ROM1 – Rod outer segment membrane protein 1 in Homo sapiens

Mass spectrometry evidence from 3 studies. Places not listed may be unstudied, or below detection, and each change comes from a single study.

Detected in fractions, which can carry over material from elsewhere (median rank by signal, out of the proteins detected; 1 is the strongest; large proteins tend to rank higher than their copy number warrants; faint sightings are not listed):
• retina, RIPA buffer extract — no. 200 of 4600 (1 study)
• retinal pigment epithelium, mitochondria-enriched fraction — no. 900 of 4100 (1 study)
• hippocampus, RIPA buffer extract — no. 1000 of 4200 (1 study)
• retina, lysis buffer extract — no. 1200 of 4400 (1 study)

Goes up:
• temozolomide for 3 days vs untreated [human U251 glioblastoma cells under continuous temozolomide treatment]: 2.1x (n=5)
• temozolomide for 6 days vs untreated [human U251 glioblastoma cells under continuous temozolomide treatment]: 3.2x (n=5)
• temozolomide for 10 days vs untreated [human U251 glioblastoma cells under continuous temozolomide treatment]: 2x (n=5)